Title: PC P-16:0_18:3

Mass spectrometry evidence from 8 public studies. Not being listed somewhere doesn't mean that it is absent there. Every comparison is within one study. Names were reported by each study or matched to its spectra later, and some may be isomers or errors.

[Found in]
• blood plasma (Mus musculus)	3 studies
• subcutaneous adipose tissue (Homo sapiens)	1 study
• visceral adipose tissue (Homo sapiens)	1 study
• blood plasma (Homo sapiens)	1 study
• HT-1080 cells (Homo sapiens)	1 study
• heart (Mus musculus)	1 study
• heart ventricle (Mus musculus)	1 study

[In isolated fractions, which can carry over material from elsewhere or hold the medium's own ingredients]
• skeletal muscle, mitochondria (Homo sapiens)	1 study
• kidney cortex, mitochondria (Rattus norvegicus)	1 study

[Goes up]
• alkylglycerol diet vs standard chow, in non-transgenic mice — ventricles of 26-week-old female mice — 1.9-fold (n=11)